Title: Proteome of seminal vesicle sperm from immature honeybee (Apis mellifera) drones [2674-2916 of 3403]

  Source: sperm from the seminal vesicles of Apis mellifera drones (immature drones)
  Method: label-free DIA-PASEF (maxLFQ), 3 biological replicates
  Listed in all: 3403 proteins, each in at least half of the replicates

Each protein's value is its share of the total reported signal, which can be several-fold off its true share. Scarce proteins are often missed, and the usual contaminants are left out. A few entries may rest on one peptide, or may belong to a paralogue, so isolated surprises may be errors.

  LOC552401, Protein cueball [A0A7M7RAX3]  28 ppm
  LOC726100, Uncharacterized protein LOC726100 isoform X1 [A0A7M7GJE0]  28 ppm
  LOC100577430, Uncharacterized protein LOC100577430 [A0A7M7SRN1]  28 ppm
  725947, U6 snRNA-associated Sm-like protein LSm6 [A0A7M7LIF5]  28 ppm
  409769, Uncharacterized protein LOC409769 [A0A7M7R7G0]  28 ppm
  A0A7M7IN65, DNA-directed RNA polymerase II subunit RPB7  28 ppm
  LOC724442, Uncharacterized protein LOC724442 isoform X2 [A0A7M7H081]  28 ppm
  A0A7M7FYZ3, Protein SET isoform X1  28 ppm
  A0A7M7H3I6, choline-phosphate cytidylyltransferase  27 ppm
  100579024, D-aminoacyl-tRNA deacylase [A0A7M7GLE3]  27 ppm
  LOC552104, Bifunctional coenzyme A synthase [A0A7M7MKV8]  27 ppm
  LOC100577156, Chitinase-3-like protein 1 [A0A7M7GJ95]  27 ppm
  102654737, Peptide deformylase [A0A7M7GRA8]  27 ppm
  A0A7M7GPC6, Ras-related GTP-binding protein D isoform X1  27 ppm
  LOC413664, GPI transamidase component PIG-S isoform X2 [A0A7M7MM03]  27 ppm
  LOC726834, Mitochondrial inner membrane protease ATP23 [A0A7M7MVR6]  27 ppm
  LOC100577724, ELMO domain-containing protein 2 [A0A7M7GW25]  27 ppm
  LOC414033, Molybdopterin synthase catalytic subunit [A0A7M7L4W5]  27 ppm
  552038, Synaptosomal-associated protein 29 [A0A7M7RB52]  27 ppm
  LOC412617, Thyroid receptor-interacting protein 6 isoform X1 [A0A7M7GQ38]  27 ppm
  LOC107964950, Splicing factor 3B subunit 6 [A0A7M7MNE7]  27 ppm
  A0A7M7LN98, Protein SGT1 homolog isoform X3  27 ppm
  LOC408741, Ras-related protein Rab-37 isoform X1 [A0A7M7GSF3]  27 ppm, seen in 2 of 3
  A0A7M7IG56, BolA-like protein 3 isoform X2  27 ppm
  LOC107964653, Coiled-coil domain-containing protein 134 [A0A7M7IGV1]  27 ppm
  408794, ATP-dependent RNA helicase [A0A7M7R4Q3]  27 ppm
  A0A7M7FXS7, Uncharacterized protein LOC724160 isoform X1  27 ppm
  LOC725332, Nuclear pore complex protein Nup160 homolog [A0A7M7MMG7]  27 ppm
  725291, Small ribosomal subunit protein bS16m [A0A7M7LKK0]  27 ppm, seen in 2 of 3
  552253, Mitochondrial chaperone BCS1 [A0A7M7H0W0]  27 ppm
  A0A7M7H0N3, Protein farnesyltransferase/geranylgeranyltransferase type-1 subunit alpha  27 ppm
  552790, Peroxisomal assembly protein PEX3 [A0A7M7GB25]  27 ppm, seen in 2 of 3
  413877, Nuclear cap-binding protein subunit 2 [A0A7M7R6S6]  27 ppm, seen in 2 of 3
  LOC551252, Tropomyosin [A0A7M7R7D3]  27 ppm
  LOC551537, Enoyl-CoA hydratase domain-containing protein 3, mitochondrial [A0A7M7L0R9]  27 ppm
  LOC413674, Protein BCCIP homolog [A0A7M7LN92]  27 ppm
  A0A7M7GUY5, COP9 signalosome complex subunit 6  27 ppm
  LOC551171, Peroxisomal membrane protein 2 [A0A7M7L1L9]  27 ppm
  552334, Splicing factor 3A subunit 2 [A0A7M7RD39]  27 ppm
  A0A7M7GWQ1, Mitochondrial import inner membrane translocase subunit TIM14 isoform X1  26 ppm, seen in 2 of 3
  A0A7M7GZY1, Translation initiation factor eIF2B subunit alpha  26 ppm
  LOC551801, Host cell factor 1 isoform X2 [A0A7M7GTA7]  26 ppm
  LOC724133, Uncharacterized protein LOC724133 [A0A7M7H2Q2]  26 ppm
  LOC412735, Decaprenyl-diphosphate synthase subunit 1 [A0A7M7SRE3]  26 ppm
  LOC100576555, ascorbate ferrireductase (transmembrane) [A0A7M7LN06]  26 ppm
  LOC724344, Probable Ras GTPase-activating protein isoform X6 [A0A7M7GWQ3]  26 ppm
  LOC725856, Ras-related protein Rab-6.2 [A0A7M7MSL4]  26 ppm
  LOC100578725, Late endosomal/lysosomal adaptor and MAPK and MTOR activator 5 [A0A7M7GDI4]  26 ppm
  727110, Bee-milk protein [A0A7M7FZD8]  26 ppm
  LOC408444, Uncharacterized protein LOC408444 isoform X1 [A0A7M7MTY2]  26 ppm
  LOC726874, ribonuclease Z [A0A7M7MLL0]  26 ppm
  552659, Optic atrophy 3 protein homolog [A0A7M7R939]  26 ppm
  LOC725621, Uncharacterized protein LOC725621 [A0A7M7MTQ2]  26 ppm
  LOC725867, Translin-associated protein X [A0A7M7L5I2]  26 ppm
  LOC724256, Neuferricin [A0A7M7GVS7]  26 ppm
  A0A7M7H225, NTF2-related export protein  26 ppm
  LOC552025, Tyrosine--tRNA ligase [A0A7M7IKI7]  26 ppm
  LOC113219008, Uncharacterized protein LOC113219008 [A0A7M7SQ86]  26 ppm
  LOC552738, 2-hydroxyacyl-CoA lyase 1-like [A0A7M6UX09]  26 ppm
  552155, U6 snRNA-associated Sm-like protein LSm8 [A0A7M7R8E4]  26 ppm
  551720, Activator of 90 kDa heat shock protein ATPase homolog 1 [A0A7M7R8L7]  26 ppm
  LOC726713, Tumor protein p63-regulated gene 1-like protein isoform X1 [A0A7M7GU09]  26 ppm
  LOC413917, Mannosyltransferase [A0A7M7MN84]  26 ppm
  A0A7M7ILD9, Protein ABHD4 isoform X2  26 ppm
  LOC411121, WD repeat-containing protein 48 homolog [A0A7M7H2W8]  26 ppm
  LOC413404, Ribosome biogenesis protein WDR12 homolog [A0A7M7R6G5]  26 ppm
  LOC552421, glycogenin glucosyltransferase [A0A7M7ISS2]  26 ppm, seen in 2 of 3
  LOC726309, Protein artichoke [A0A7M7MGW6]  26 ppm
  LOC412099, GRAM domain-containing protein 2B isoform X1 [A0A7M7GPD6]  26 ppm
  A0A7M7GU24, Chromodomain-helicase-DNA-binding protein Mi-2 homolog isoform X6  26 ppm
  LOC413233, Methylcrotonoyl-CoA carboxylase subunit alpha, mitochondrial [A0A7M7L5K7]  26 ppm
  LOC113218568, Protein yellow-like [A0A7M7SPM6]  26 ppm
  LOC725150, Uncharacterized protein LOC725150 [A0A7M7GW75]  25 ppm
  LOC409310, CSC1-like protein 2 isoform X1 [A0A7M7R3J0]  25 ppm
  LOC552634, Zinc transporter 1 isoform X1 [A0A7M7MVT4]  25 ppm
  LOC413368, Uncharacterized protein LOC413368 isoform X1 [A0A7M7GPY6]  25 ppm
  LOC413885, Probable low-specificity L-threonine aldolase 2 [A0A7M7MMN3]  25 ppm
  A0A7M7IJ98, Ras-related protein Rab-32  25 ppm
  LOC113219004, E3 ubiquitin-protein ligase [A0A7M7MNS5]  25 ppm, seen in 2 of 3
  A0A7M7GWB3, SUMO-activating enzyme subunit  25 ppm
  A0A7M7LQT7, WW domain-containing oxidoreductase  25 ppm
  552102, Proteasome assembly chaperone 1 [A0A7M7TFU1]  25 ppm
  LOC551864, Transport and Golgi organization protein 11 [A0A7M7R8A7]  25 ppm
  411744, Spectrin beta chain [A0A7M7GV98]  25 ppm
  411366, Uncharacterized protein LOC411366 [A0A7M7TFB9]  25 ppm
  LOC724784, Nuclear speckle splicing regulatory protein 1 [A0A7M7L3C2]  25 ppm, seen in 2 of 3
  LOC725015, Monocarboxylate transporter 3 isoform X2 [A0A7M7L296]  25 ppm
  408324, T-cell immunomodulatory protein precursor [A0A7M6UEA1]  25 ppm
  A0A7M7GV24, beta-N-acetylhexosaminidase  25 ppm
  A0A7M7FYK7, ADP-ribosylation factor-like protein 1  25 ppm
  413186, Mitochondrial pyruvate carrier [A0A7M7R841]  25 ppm
  LOC408926, Alpha-2-macroglobulin-like protein 1 isoform X1 [A0A7M7GV35]  25 ppm
  A0A7M7R2Z9, RING-type E3 ubiquitin transferase  25 ppm
  LOC113218580, Small ribosomal subunit protein mS39 [A0A7M7MU64]  25 ppm
  A0A7M7LPV8, Uncharacterized protein DDB_G0283697 isoform X2  25 ppm
  Ip3k, Kinase [A0A7M6UBX1]  25 ppm
  LOC413666, Peroxisomal ATPase PEX1 [A0A7M7GYQ8]  25 ppm, seen in 2 of 3
  A0A7M7G338, Kynurenine formamidase  25 ppm
  LOC410550, Aminomethyltransferase [A0A7M7R4T5]  25 ppm
  LOC725343, Alkylglycerone-phosphate synthase [A0A7M7MX03]  25 ppm
  LOC409324, Uncharacterized protein LOC409324 [A0A7M7GNA7]  25 ppm
  726779, 39S ribosomal protein L33, mitochondrial isoform X2 [A0A7M7H332]  25 ppm
  A0A7M7GV05, Major facilitator superfamily (MFS) profile domain-containing protein  25 ppm
  MARCH6, RING-type E3 ubiquitin transferase [A0A7M6UWU9]  25 ppm
  LOC724486, N-terminal methionine N(alpha)-acetyltransferase NatE [A0A7M7LKD2]  25 ppm
  LOC410717, non-specific serine/threonine protein kinase [A0A7M7GZW9]  25 ppm
  LOC100576967, Histone deacetylase complex subunit SAP18 [A0A7M7H7J7]  24 ppm
  LOC724480, Asparagine synthetase [glutamine-hydrolyzing] [A0A7M7L5R2]  24 ppm
  A0A7M7LSY6, Pyrimidodiazepine synthase  24 ppm
  A0A7M7M0H8, Phosphotransferase  24 ppm
  LOC410819, Proton channel OtopLc isoform X1 [A0A7M7GY22]  24 ppm, seen in 2 of 3
  LOC410385, Methionine aminopeptidase [A0A7M7R7M9]  24 ppm
  A0A7M7GT73, protein kinase C  24 ppm
  LOC107964022, Ran-binding protein 9 [A0A7M7SQA8]  24 ppm
  411134, Cell division control protein 42 homolog [A0A7M7R7P8]  24 ppm
  LOC725609, Heat shock factor binding protein 1-like [A0A7M6UCG3]  24 ppm
  102655097, Distal membrane-arm assembly complex protein 2 [A0A7M7GQT6]  24 ppm, seen in 2 of 3
  409454, Glucose-induced degradation protein 8 homolog isoform X1 [A0A7M7GVG1]  24 ppm
  LOC100576514, FAST kinase domain-containing protein 4 [A0A7M7M0K2]  24 ppm
  LOC102655712, Endoribonuclease [A0A7M7MPQ5]  24 ppm, seen in 2 of 3
  408325, Cell division protein kinase 5 [A0A7M6URT9]  24 ppm
  LOC552210, Fumarylacetoacetase [A0A7M7SRL6]  24 ppm
  A0A7M7GQF2, N-terminal acetyltransferase B complex subunit MDM20 homolog  24 ppm
  411758, N-terminal kinase-like protein [A0A7M7R7L5]  24 ppm
  727275, Proliferating cell nuclear antigen [A0A7M7G2W6]  24 ppm
  LOC410923, dynamin GTPase [A0A7M7GW11]  24 ppm
  LOC412371, CCR4-NOT transcription complex subunit 1 isoform X3 [A0A7M7GSW2]  24 ppm
  LOC726341, Ubiquinol-cytochrome-c reductase complex assembly factor 1 [A0A7M7IIX4]  24 ppm
  725538, 28S ribosomal protein S28, mitochondrial [A0A7M7FZJ5]  24 ppm
  A0A7M7GLW9, Disco-interacting protein 2 homolog A isoform X1  24 ppm, seen in 2 of 3
  LOC410083, Membrane-associated guanylate kinase, WW and PDZ domain-containing protein 1 isoform X4 [A0A7M7GZI9]  24 ppm, seen in 2 of 3
  LOC726291, Rabankyrin-5 isoform X1 [A0A7M7FZR2]  24 ppm
  LOC100577521, Uncharacterized protein LOC100577521 [A0A7M7L1Y7]  24 ppm, seen in 2 of 3
  LOC726481, Inositol-1-monophosphatase [A0A7M7LKQ1]  24 ppm
  LOC412961, Protein bicaudal D isoform X1 [A0A7M7GNI3]  24 ppm
  LOC100577300, Surfeit locus protein 6 homolog [A0A7M7G9T4]  24 ppm
  LOC726672, Uncharacterized protein LOC726672 [A0A7M7L6A3]  24 ppm
  LOC411748, protein kinase C-binding protein NELL1 [A0A7M7GM92]  24 ppm
  A0A7M7GTD3, Serine/threonine-protein phosphatase  24 ppm
  LOC727552, Y+L amino acid transporter 2 [A0A7M7MN47]  24 ppm
  A0A7M7GNH5, Ras-related protein M-Ras  24 ppm
  100576146, Aladin [A0A7M7IFP5]  24 ppm
  A0A7M7GWC2, Low molecular weight phosphotyrosine protein phosphatase  23 ppm
  LOC409334, Beta-mannosidase [A0A7M7L563]  23 ppm
  408788, UDP-glucuronosyltransferase 1-3 [A0A7M7TET8]  23 ppm
  725793, Centromere/kinetochore protein zw10 homolog [A0A7M7FZP2]  23 ppm
  LOC552432, Transmembrane protein 184C [A0A7M7IGX6]  23 ppm
  LOC100578629, Uncharacterized protein LOC100578629 isoform X1 [A0A7M7MKZ4]  23 ppm
  552313, O-acyltransferase [A0A7M7RAT9]  23 ppm
  LOC100576233, Uncharacterized protein LOC100576233 [A0A7M7MKM7]  23 ppm
  726898, Carbonic anhydrase 3 [A0A7M7FZF4]  23 ppm
  LOC409298, Formylglycine-generating enzyme [A0A7M7R3I2]  23 ppm
  Psq, Pipsqueak [A0A8U0WQ83]  23 ppm
  LOC725819, Prolyl 3-hydroxylase 2 isoform X2 [A0A7M7MQL2]  23 ppm
  LOC726286, Uncharacterized protein LOC726286 [A0A7M7L6X9]  23 ppm, seen in 2 of 3
  LOC551485, Uncharacterized protein LOC551485 isoform X1 [A0A7M7L072]  23 ppm
  LOC552768, phenylalanine--tRNA ligase [A0A7M7RC16]  23 ppm
  A0A7M7MTI8, D-isomer specific 2-hydroxyacid dehydrogenase NAD-binding domain-containing protein  23 ppm
  A0A7M7FYQ0, vitamin-K-epoxide reductase (warfarin-sensitive)  23 ppm
  A0A7M7GTI9, Serine/threonine-protein phosphatase 6 regulatory subunit 3  23 ppm
  A0A7M7GQW2, Protein OPI10 homolog  23 ppm
  LOC410142, RILP-like protein homolog isoform X1 [A0A7M7MMA0]  23 ppm
  LOC410606, Uncharacterized protein LOC410606 isoform X2 [A0A7M7R6V3]  23 ppm, seen in 2 of 3
  A0A7M6W8L4, Uncharacterized protein LOC551635 precursor  23 ppm
  A0A7M7GP43, Nuclear pore complex protein Nup153 isoform X2  23 ppm
  LOC725387, Bee antiviral protein-1 [A0A222LPT2]  23 ppm, seen in 2 of 3
  LOC412787, Protein TAPT1 homolog isoform X1 [A0A7M7MNB9]  23 ppm
  LOC409020, InaD-like protein [A0A7M7SQ09]  23 ppm
  LOC410340, Prolactin regulatory element-binding protein [A0A7M7R6A1]  23 ppm
  A0A7M7GLK6, Uncharacterized protein LOC412149 isoform X2  23 ppm
  LOC408763, Homeobox protein extradenticle isoform X4 [A0A7M7GJI1]  23 ppm
  A0A7M7IXM4, Peptide-N(4)-(N-acetyl-beta-glucosaminyl)asparagine amidase  23 ppm
  A0A7M7FYF7, Sulfhydryl oxidase  23 ppm
  LOC550829, DNA-directed RNA polymerase subunit [A0A7M7MRJ0]  23 ppm
  100576140, Uncharacterized protein LOC100576140 [A0A7M7G9U0]  23 ppm
  A0A7M7H5W1, Sialin isoform X2  22 ppm
  A0A7M7M0J9, Structural maintenance of chromosomes protein  22 ppm, seen in 2 of 3
  A0A7M7IPL8, N-terminal amino-acid N(alpha)-acetyltransferase NatA  22 ppm
  RCC1, Regulator of chromosome condensation [A0A7M6UWD5]  22 ppm
  A0A7M7GJA7, Stress-activated protein kinase JNK  22 ppm
  411385, Ester hydrolase C11orf54 homolog [A0A7M7R7E1]  22 ppm
  LOC102656263, Protein farnesyltransferase subunit beta [A0A7M7GT09]  22 ppm
  LOC726488, ubiquitinyl hydrolase 1 [A0A7M7MP49]  22 ppm
  A0A7M7MN69, EF-hand domain-containing protein  22 ppm
  412419, Ribosomal protein S6 kinase [A0A7M7IEC5]  22 ppm
  725260, Uncharacterized protein LOC725260 [A0A7M7FZE8]  22 ppm, seen in 2 of 3
  A0A7M7LQ16, Ubiquitin carboxyl-terminal hydrolase 46 isoform X2  22 ppm
  A0A7M7MLQ3, non-specific serine/threonine protein kinase  22 ppm
  411142, Solute carrier family 25 member 46 [A0A7M7TFA6]  22 ppm
  A0A7M7GAD4, Pseudouridine-5'-phosphatase isoform X2  22 ppm
  A0A7M7H1W3, Troponin I isoform X15  22 ppm, seen in 2 of 3
  LOC413118, Neuroblastoma-amplified sequence [A0A7M7GZM6]  22 ppm
  LOC409904, MAGUK p55 subfamily member 5 [A0A7M7GZK1]  22 ppm
  A0A7M7GAH6, Paired amphipathic helix protein Sin3a isoform X2  22 ppm
  LOC411239, Conserved oligomeric Golgi complex subunit 7 [A0A7M7R8Z1]  22 ppm
  LOC102654127, Neurochondrin homolog [A0A7M7H0B6]  22 ppm
  LOC411568, Bifunctional lysine-specific demethylase and histidyl-hydroxylase [A0A7M7IXA2]  22 ppm
  LOC100576901, cGMP-dependent protein kinase [A0A7M7MK82]  22 ppm
  A0A7M7GTS9, STAS domain-containing protein  22 ppm
  LOC113219403, Thioredoxin domain-containing protein 12-like [A0A7M7SS72]  22 ppm
  LOC102655618, Translation initiation factor eIF2B subunit epsilon [A0A7M7MUG5]  22 ppm
  A0A7M7FZH0, isopentenyl-diphosphate Delta-isomerase  22 ppm
  408730, Inositol polyphosphate 5-phosphatase K [A0A7M7R303]  21 ppm
  A0A7M7GK06, (E3-independent) E2 ubiquitin-conjugating enzyme UBE2O  21 ppm
  A0A7M7IJF8, Lipoyl synthase, mitochondrial  21 ppm, seen in 2 of 3
  LOC727378, Peptidyl-prolyl cis-trans isomerase [A0A7M7MT67]  21 ppm
  A0A7M7H594, Metallophosphoesterase 1 homolog isoform X1  21 ppm
  551363, Vesicle transport through interaction with t-SNAREs homolog 1A [A0A7M7GTR0]  21 ppm
  LOC100578892, Stimulator of interferon genes protein [A0A7M7H561]  21 ppm
  726182, Larval-specific very high density lipoprotein precursor [A0A7M6UWP8]  21 ppm
  551474, Tudor and KH domain-containing protein homolog [A0A7M7IIE4]  21 ppm
  LOC100576253, DNA ligase 1 isoform X2 [A0A7M7GJM0]  21 ppm
  A0A7M7GUW0, Vacuolar protein sorting-associated protein 35  21 ppm
  A0A7M7LQE6, Small ribosomal subunit protein uS10 domain-containing protein  21 ppm
  LOC413494, Protein VAC14 homolog [A0A7M7SNK2]  21 ppm
  LOC551243, alanine--tRNA ligase [A0A7M7GY55]  21 ppm
  LOC552496, Polypeptide N-acetylgalactosaminyltransferase [A0A7M7GZ78]  21 ppm
  LOC725744, ubiquitinyl hydrolase 1 [A0A7M7GXA2]  21 ppm, seen in 2 of 3
  LOC412966, Pre-mRNA-splicing factor ISY1 homolog [A0A7M7M499]  21 ppm
  LOC412468, Protein flightless-1 isoform X1 [A0A7M7L6S2]  21 ppm
  A0A7M7GP61, Protein ABHD18 isoform X2  21 ppm
  LOC550884, N-sulphoglucosamine sulphohydrolase [A0A7M7TFR2]  21 ppm
  LOC551891, Molybdenum cofactor biosynthesis protein 1 isoform X1 [A0A7M7GWU3]  21 ppm
  A0A7M7GAV7, Protein CASC3  21 ppm
  LOC411344, Fasciclin-1 isoform X4 [A0A7M7MMZ2]  21 ppm
  LOC727408, Slit homolog 1 protein isoform X1 [A0A7M7G0F9]  21 ppm
  LOC726625, Luciferin 4-monooxygenase [A0A7M7M0T9]  21 ppm
  LOC408964, Ubiquitin carboxyl-terminal hydrolase [A0A7M7GWG5]  21 ppm
  A0A7M7H144, non-specific serine/threonine protein kinase  21 ppm
  A0A7M7GVQ4, glycerol kinase  21 ppm
  408918, Death-associated protein 1 [A0A7M7R4U0]  21 ppm
  A0A7M7LK56, N(G),N(G)-dimethylarginine dimethylaminohydrolase 1 isoform X1  21 ppm
  A0A7M7L2Y8, Pyrroline-5-carboxylate reductase  20 ppm
  A0A7M7GSE9, COP9 signalosome complex subunit 5 isoform X1  20 ppm
  409883, Splicing factor 3A subunit 1 [A0A7M7R684]  20 ppm
  LOC408831, Ribosome-releasing factor 2, mitochondrial [A0A7M7GW68]  20 ppm
  A0A7M7GYZ2, Protein arginine methyltransferase NDUFAF7  20 ppm
  A0A7M7MPW6, Uncharacterized protein LOC551793 isoform X1  20 ppm
  A0A7M6UV61, Gram-negative bacteria-binding protein 1-2 precursor  20 ppm
  727031, Vacuolar protein sorting-associated protein 45 [A0A7M7GBR6]  20 ppm
  A0A7M7GT77, Protein MON2 homolog  20 ppm
  412197, Protein lethal(2)essential for life [A0A7M7R5L1]  20 ppm
  LOC107964398, ADP/ATP translocase [A0A7M7L5K5]  20 ppm